## ENPP1 (Ectonucleotide pyrophosphatase/phosphodiesterase 1) in Bos taurus

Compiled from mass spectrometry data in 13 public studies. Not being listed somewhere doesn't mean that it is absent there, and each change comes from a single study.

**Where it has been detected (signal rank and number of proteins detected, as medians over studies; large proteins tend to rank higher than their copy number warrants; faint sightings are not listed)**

- embryo: rank 560 of 1700 (1 study)
- 8-12 cell embryo: rank 550 of 1600 (1 study)
- blastocyst: rank 740 of 2000 (1 study)
- kidney: rank 1400 of 5200 (1 study)
- 4-6 cell embryo: rank 800 of 1600 (1 study)
- testis: rank 1400 of 4400 (1 study)
- peripheral blood lymphocytes: rank 1200 of 1900 (1 study)
- granulosa cells: rank 2000 of 4100 (1 study)
- myoblasts: rank 2500 of 4800 (1 study)
- arcuate nucleus: rank 2900 of 4300 (1 study)

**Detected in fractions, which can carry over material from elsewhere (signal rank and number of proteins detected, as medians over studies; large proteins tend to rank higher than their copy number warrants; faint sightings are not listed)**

- rod outer segments, membranes: rank 350 of 2900 (1 study)
- uterine fluid, extracellular vesicles: rank 310 of 1600 (2 studies, 240 to 370)

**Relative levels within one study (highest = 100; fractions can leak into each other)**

- ovarian cortex decellularized extracellular matrix 100, ovarian medulla decellularized extracellular matrix 82, endometrium decellularized extracellular matrix 55, oviduct decellularized extracellular matrix 22

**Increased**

- estrous cycle day >18 vs day 13-17 (regression) [corpus luteum of German Fleckvieh dairy cows]: 4.1-fold (n=8)
- pregnancy month 1-2 vs estrous cycle day 8-12 [corpus luteum of German Fleckvieh dairy cows]: 13-fold (n=8)
- pregnancy month >7 vs month 1-2 [corpus luteum of German Fleckvieh dairy cows]: 2.1-fold (n=8)
- conventional differentiation medium vs undifferentiated myoblasts in myoblast medium [primary bovine myoblast lines derived from skeletal muscle and expanded in culture]: 2-fold (n=2)

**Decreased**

- blastocyst vs 8-12 cell stage [pools of 4 in vivo-developed embryos from Holstein donor cows]: 2.8-fold (n=4)